# Slc35f2 – Solute carrier family 35 member F2, Mus musculus [Q7TML3]

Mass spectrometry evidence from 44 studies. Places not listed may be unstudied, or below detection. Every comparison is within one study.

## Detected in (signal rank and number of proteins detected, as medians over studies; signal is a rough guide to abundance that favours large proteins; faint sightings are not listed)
* sperm [#2000 of 4200 (3 studies, 1300 to 2900)]
* testis [#2900 of 6200 (2 studies, 2400 to 3500)]
* morula [#2600 of 4300 (2 studies, 2200 to 3100)]
* hepatoma cells [#4100 of 8600 (1 study)]
* embryonic stem cells [#3200 of 5200 (15 studies, middle half 2900 to 3500)]
* late 2-cell embryo [#3600 of 5200 (2 studies)]
* kidney [#4300 of 6600 (5 studies, 2900 to 5000)]
* CD8+ T cells [#4400 of 7000 (4 studies, 3800 to 4600)]
* pluripotent stem cells [#4600 of 7000 (1 study)]
* brain endothelial cells [#5000 of 7200 (1 study)]

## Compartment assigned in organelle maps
* lysosome [E14TG2a cells]

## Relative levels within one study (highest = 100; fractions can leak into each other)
* blastocyst 100, morula 59, 8-cell embryo 56, late 2-cell embryo 36, down to late 1-cell embryo 20

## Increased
* 8-cell embryo vs 4-cell embryo — mouse oocytes and preimplantation embryos — 1.9× (n=3)
* methyl beta-cyclodextrin (24 h) vs vehicle — membrane fraction of bone marrow cells from INR leukemic mice cultured ex vivo — 1.8× (n=3)
* CD3/CD28 stimulation for 48 h vs not stimulated, Foxk1 knockout — CD8+ T cells from wild-type mice — 3.2× (n=4)
* 4 weeks vs 1 week of age — kidney of C57BL/6J mice — 1.6× (n=10)
* Slc6a6 (TauT) knockout vs wild type — Lin-negative leukemia stem cells sorted from spleens of leukemic mice — 2.1× (n=5)

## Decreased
* Myc knockout vs control — splenic follicular B cells from mice, sorted and activated in culture with anti-IgM and IL-4 for 24 h — 3.7× (n=3)
* serum/LIF steady state vs 2iL ground state — mouse E14Tg2a embryonic stem cells — 2.3× (n=3)
* 2iL to serum/LIF for 1 day vs 2iL — mouse E14Tg2a embryonic stem cells — 1.6× (n=3)
* 2iL to serum/LIF for 7 days vs 2iL — mouse E14Tg2a embryonic stem cells — 2× (n=3)
* PD0325901 only (CHIR99021 withdrawn) for 1 day vs 2iL — mouse E14Tg2a embryonic stem cells — 1.6× (n=3)
* Elp3 knockout vs control, both with 50 nM rapamycin — mouse EPP2 pancreatic cancer cells with doxycycline-induced Cas9 — quantified only in control rapamycin (n=5)
* 50 nM rapamycin (40 h) vs DMSO in Ctu1 knockout cells — mouse EPP2 pancreatic cancer cells with doxycycline-induced Cas9 — 2.5× (n=5)
* 50 nM rapamycin (40 h) vs DMSO in Elp3 knockout cells — mouse EPP2 pancreatic cancer cells with doxycycline-induced Cas9 — quantified only in Elp3 KO DMSO (n=5)
* 120 h vs 0 h — mouse embryonic stem cell-derived gastruloids — 1.8× (n=3)
* Mov10l1 conditional knockout vs littermate control — testes of adult mice — 2.3× (n=5)

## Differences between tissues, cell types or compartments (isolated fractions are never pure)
* brain capillary fraction vs whole brain lysate — Mus musculus — 2.8× higher (n=4)
* TIS vs parental cell lysate — Mus musculus T-cell blasts — 22× higher (n=3)
* exosomes vs parental cell lysate — Mus musculus T-cell blasts — 40× higher (n=3)